Ovis aries CAPNS1, Calpain small subunit 1 [A0AC11E1T4]

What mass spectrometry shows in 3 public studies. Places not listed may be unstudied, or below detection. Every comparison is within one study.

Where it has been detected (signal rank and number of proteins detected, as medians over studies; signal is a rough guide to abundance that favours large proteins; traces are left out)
* lymphatic muscle cells	no. 170 of 770 (1 study)
* sperm	no. 350 of 580 (1 study)
* liver	no. 1100 of 4800 (1 study)